# Ccdc181 (Coiled-coil domain-containing protein 181) in Rattus norvegicus

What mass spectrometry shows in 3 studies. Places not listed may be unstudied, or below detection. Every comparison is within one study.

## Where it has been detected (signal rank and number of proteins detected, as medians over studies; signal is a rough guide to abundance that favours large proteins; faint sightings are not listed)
• spermatids: rank 2700 of 4200 (1 study)
• testis: rank 3800 of 5600 (1 study)

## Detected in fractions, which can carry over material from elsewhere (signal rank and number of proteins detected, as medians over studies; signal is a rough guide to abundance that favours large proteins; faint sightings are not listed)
• spermatids, manchette: rank 430 of 1700 (1 study)